== Wdr47 (WD repeat-containing protein 47) in Mus musculus ==

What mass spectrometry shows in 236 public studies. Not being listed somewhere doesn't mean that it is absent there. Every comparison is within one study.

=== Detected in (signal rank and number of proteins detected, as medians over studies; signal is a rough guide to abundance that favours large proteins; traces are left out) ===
• thalamus; rank 750 of 8800 (1 study)
• cortical neurons (Mus musculus with West Nile virus); rank 630 of 4800 (1 study)
• hippocampal neurons; rank 800 of 7300 (2 studies, 550 to 1000)
• primary neurons; rank 960 of 9200 (1 study)
• cortico-hippocampal neurons; rank 660 of 3800 (1 study)
• prefrontal cortex; rank 890 of 5600 (4 studies, 730 to 1500)
• cortical neurons; rank 860 of 4900 (9 studies, middle half 760 to 1200)
• nucleus accumbens; rank 940 of 5400 (1 study)
• cultured hippocampal neurons; rank 860 of 4400 (1 study)
• mixed forebrain culture; rank 800 of 3300 (1 study)
• striatum; rank 1000 of 5400 (8 studies, middle half 970 to 1200)
• hypothalamus; rank 1200 of 6000 (7 studies, 480 to 1500)
• hippocampus; rank 1100 of 4200 (42 studies, middle half 860 to 1300)
• cerebral cortex; rank 1100 of 4500 (15 studies, middle half 930 to 1600)
• olfactory bulb; rank 1100 of 3600 (3 studies, 1100 to 1300)
• corpus callosum; rank 1300 of 5100 (2 studies, 1100 to 1600)
• frontal cortex; rank 1400 of 5400 (2 studies, 1200 to 1600)
• brain; rank 1300 of 4400 (45 studies, middle half 930 to 1600)
• ventral tegmental area; rank 1100 of 3200 (1 study)
• embryo head; rank 1700 of 7400 (1 study)
• midbrain; rank 1400 of 5100 (1 study)
• embryonic cerebral cortex; rank 1600 of 6200 (2 studies, 1200 to 2000)
• hippocampal slice culture; rank 880 of 1800 (1 study)
• dentate gyrus; rank 1400 of 3800 (2 studies, 1400 to 1500)
• kidney glomerulus; rank 2200 of 8800 (1 study)
• cortex; rank 1400 of 3400 (2 studies, 1100 to 1800)
• spermatocytes; rank 2100 of 7000 (1 study)
• cortical cultures (Mus musculus with Human alphaherpesvirus 1); rank 1600 of 4100 (1 study)
• Th2 cells; rank 2200 of 7200 (1 study)
• inhibitory forebrain neurons; rank 1600 of 3800 (1 study)
• hippocampal CA pyramidal cell layer; rank 1600 of 3800 (1 study)
• neural retina; rank 2100 of 6200 (2 studies, 1700 to 2400)
• cerebellum; rank 2000 of 5500 (9 studies, middle half 1900 to 2300)
• cortical GFP-negative cells; rank 1800 of 4700 (1 study)
• brainstem; rank 1900 of 5000 (2 studies, 1700 to 2100)
• retina; rank 1900 of 4500 (10 studies, middle half 1200 to 2400)
• forebrain; rank 2000 of 4700 (2 studies, 1000 to 2900)
• round spermatids; rank 2400 of 7000 (1 study)
• dentate gyrus granule cell layer; rank 1800 of 3700 (1 study)
• Purkinje cells; rank 1500 of 2600 (1 study)
• dorsal root ganglion; rank 2800 of 7900 (3 studies, 2000 to 3600)
• glomeruli; rank 3200 of 9700 (1 study)
• cortical cultures; rank 2100 of 4200 (1 study)
• testis; rank 3000 of 7800 (4 studies, 2700 to 3400)
• astrocytes; rank 2800 of 6800 (2 studies, 1700 to 4000)
• medial prefrontal cortex; rank 1700 of 2400 (1 study)
• brain endothelial cells; rank 2900 of 7200 (1 study)
• spinal cord; rank 2000 of 3400 (4 studies, 1600 to 2800)
• forebrain excitatory neurons; rank 2400 of 4700 (1 study)
• late 2-cell embryo; rank 2500 of 5200 (2 studies, 2300 to 2700)
• neocortex; rank 2600 of 5100 (1 study)
• podocytes; rank 3300 of 7400 (1 study)
• late 1-cell embryo; rank 2800 of 5200 (2 studies)
• mini-oocytes; rank 3000 of 6000 (1 study)
• spermatogonia; rank 3400 of 7300 (1 study)
• morula; rank 2800 of 4300 (2 studies, 2200 to 3400)
• tenocytes; rank 3400 of 6200 (1 study)
• MII oocytes; rank 3200 of 5200 (2 studies, 3200 to 3300)
• subcutaneous adipose tissue; rank 4200 of 8700 (1 study)
• CD8+ T cells; rank 4000 of 7700 (1 study)
• cortical astrocytes; rank 3700 of 6500 (1 study)
• microglia; rank 3800 of 6800 (2 studies, 3800 to 3900)
• visceral adipose tissue; rank 4500 of 8700 (1 study)
• embryonic fibroblasts; rank 4200 of 7700 (3 studies, 4200 to 4700)
• spinal cord macrophages; rank 4400 of 8400 (1 study)
• Neuro-2a cells; rank 4200 of 7200 (2 studies, 4100 to 4300)
• CD4+ T cells; rank 4200 of 7100 (1 study)
• paw skin; rank 4200 of 6900 (2 studies, 4000 to 4500)
• sciatic nerve; rank 4300 of 7000 (3 studies, 2000 to 4700)
• B16-F10 cells; rank 4400 of 7400 (1 study)
• glomerulus; rank 4100 of 6300 (1 study)
• C2C12 cells; rank 4500 of 7200 (1 study)
• anterior presomitic mesoderm; rank 4700 of 7800 (1 study)
• lung; rank 4700 of 7700 (6 studies, 2300 to 5900)
• NSC-34 cells; rank 4400 of 6300 (1 study)
• somites; rank 5000 of 7800 (1 study)
• posterior presomitic mesoderm; rank 5000 of 7800 (1 study)
• brown adipose tissue; rank 5100 of 7900 (1 study)
• IMG microglial cells; rank 5200 of 8100 (1 study)
• thoracic aorta; rank 5200 of 7900 (1 study)
• MIN6 cells; rank 5700 of 8300 (1 study)

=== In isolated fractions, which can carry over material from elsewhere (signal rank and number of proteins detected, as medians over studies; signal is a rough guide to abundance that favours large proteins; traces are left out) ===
• cerebral cortex, synaptoneurosomes; rank 390 of 8600 (1 study)
• hippocampus, FACS-sorted mossy fiber synaptosomes; rank 400 of 2400 (1 study)
• cortical neuron neurites, neurites; rank 580 of 4500 (1 study)
• striatum, synaptosomes; rank 800 of 7800 (1 study)
• brain, synaptoneurosomes; rank 730 of 4300 (1 study)
• frontal cortex, synaptosomes; rank 650 of 3000 (1 study)
• cortical neuron soma, soma; rank 1100 of 5800 (1 study)
• spinal cord, insoluble fraction; rank 920 of 3800 (1 study)
• brain, synaptic vesicles; rank 890 of 3100 (1 study)
• hippocampus, cytosol; rank 1500 of 7800 (1 study)
• hippocampus, synaptosomes; rank 1200 of 5000 (3 studies, 960 to 2000)
• cerebral cortex, synaptosomes; rank 1400 of 6400 (2 studies, 1100 to 1800)
• cerebral cortex, cytosol; rank 1700 of 8200 (1 study)

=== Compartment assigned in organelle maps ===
• actin-binding proteins; cortical neurons, primary neurons

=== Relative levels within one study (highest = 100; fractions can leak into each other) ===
• brain 100, liver 28, kidney 24
• brain 100, kidney 24, liver 21
• brain 100, lung 16, stomach 13, subcutaneous white adipose tissue 13, down to large intestine 10
• dorsal root ganglion 100, dorsal spinal cord 89, paw skin 34, sciatic nerve 21
• fractions of neural stem cells: cytosol 100, whole 64, nucleus 24
• striatum 100, hippocampus 98, septum 98, frontal cortex 89, down to cerebellum 43

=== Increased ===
• immortalized mouse embryonic fibroblasts | Clpp knockout vs control, both with non-targeting siRNA | quantified only in CLPP KO (n=3)
• mouse EPP2 pancreatic cancer cells with doxycycline-induced Cas9 | Ctu1 knockout vs control, both with 50 nM rapamycin | 1.6× (n=5)
• mouse EPP2 pancreatic cancer cells with doxycycline-induced Cas9 | Elp3 knockout vs control, both with 50 nM rapamycin | 1.9× (n=5)
• mouse EPP2 pancreatic cancer cells with doxycycline-induced Cas9 | 50 nM rapamycin (40 h) vs DMSO in Elp3 knockout cells | 1.8× (n=5)
• inguinal white adipose tissue of adult male C57BL/6J mice | high-fat diet-induced obesity vs chow-fed control | 2.1× (n=5)
• quiescent primary lung fibroblasts from mice, grown to confluence in culture | 32 °C vs 37 °C, both in 350 mOsm/l medium | 1.3× (n=2)
• oocyte-like cells (mini-oocytes) induced in culture from mouse embryonic stem cells vs fully grown oocytes collected from ovaries of mice | 4F mini-oocytes (day 21) vs in vivo fully grown oocytes | 1.7× (n=3)
• neocortex lysate of CD-1 mice | E15.5 vs E14 | 2.5× (n=3)
• sorted male germ cells from mouse testis | zygotene vs leptotene spermatocytes | 1.8× (n=3)

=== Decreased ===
• primary B cells from mouse lymph nodes, activated in culture | LPS + IL-4 stimulation vs naive | 3× (n=3)
• B cells purified from lymph nodes of adult C57BL/6 mice | anti-CD40 + IL-4 (40 h) vs naive | 4.7× (n=3)
• B cells purified from lymph nodes of adult C57BL/6 mice | anti-IgM (40 h) vs naive | 3.6× (n=3)
• B cells purified from lymph nodes of adult C57BL/6 mice | anti-IgM + anti-CD40 (40 h) vs naive | 2.9× (n=3)
• B cells purified from lymph nodes of adult C57BL/6 mice | anti-IgM + anti-CD40 + IL-4 (40 h) vs naive | 3.7× (n=3)
• B cells purified from lymph nodes of adult C57BL/6 mice | anti-IgM + IL-4 (40 h) vs naive | 3.2× (n=3)
• immortalized mouse embryonic fibroblasts | Lonp1 siRNA knockdown vs non-targeting siRNA, both in Clpp knockout cells | quantified only in CLPP KO (n=3)
• mouse embryonic stem cell-derived gastruloids | 96 h vs 0 h | quantified only in 0 h (n=3)
• mouse Hepa1-6 hepatoma cells | 6-AN/Cys@ZIF-8 (24 h) vs untreated | 1.8× (n=4)
• cultured primary mouse mast cells | IgE and IL-4 vs untreated | 2.3× (n=4)
• right ventricle of mice | Pkp2 conditional knockout vs control | 1.5× (n=5)
• back skin of adult mice | imiquimod with vehicle gel vs vehicle gel only | 2.9× (n=6)

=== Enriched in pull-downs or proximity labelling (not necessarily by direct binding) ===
• streptavidin pull-downs of APEX2-biotinylated proteins from the striatum of adult mice with Anxa1-Cre-targeted dopamine axons | Anxa1-Cre APEX2 pull-down vs Cre-negative control, Lrrk2 G2019S vehicle | 6.4× (n=3)

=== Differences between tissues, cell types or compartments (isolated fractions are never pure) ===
• Mus musculus | brain capillary fraction vs whole brain lysate | 8.4× lower (n=4)
• Mus musculus | isolated brain endothelial cells vs full brain tissue | 17× lower (n=4)
• Mus musculus synaptic membranes | cerebellum vs hippocampus, males | 1.8× lower (n=4)
• Mus musculus | cerebellum vs frontal cortex | 2.1× lower (n=8)
• Mus musculus | GFP-positive interneurons vs GFP-negative cells, both sham | 1.7× higher (n=6)
• Mus musculus | kidney vs brain | 4.2× lower (n=2)
• Mus musculus | liver vs brain | 3.6× lower (n=2)
• Mus musculus | liver vs brain | 4.8× lower (n=2)
• mouse neural stem cells | nucleus vs whole cell input | 2.6× lower (n=4)
• mouse neural stem cells | nucleus vs cytosol | 4.1× lower (n=4)

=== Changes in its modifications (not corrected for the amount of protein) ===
• S297 phosphorylation (Q8CGF6): cultured hippocampal neurons from mouse embryos (DIV21) | high KCl (56 mM, 5 min) vs low KCl (5.6 mM, 5 min) | 1.3× lower (n=4)
• S312 phosphorylation (Q8CGF6): Erk1-knockout, Erk2-null mouse embryonic stem cells expressing analogue-sensitive Erk2 Q103A and inducible cRAF-ErT2 | 4OHT induction of cRAF-ErT2 (2 h) vs non-induced, both with DMSO | 2.1× higher (n=3)
• S312 phosphorylation (Q8CGF6): Erk1-knockout, Erk2-null mouse embryonic stem cells expressing analogue-sensitive Erk2 Q103A and inducible cRAF-ErT2 | 1-NM-PP1 vs DMSO pretreatment, both with 4OHT induction | 2.1× lower (n=3)
• S332 phosphorylation (Q8CGF6): cultured hippocampal neurons from mouse embryos (DIV21) | high KCl (56 mM, 5 min) vs low KCl (5.6 mM, 5 min) | 2.7× higher (n=4)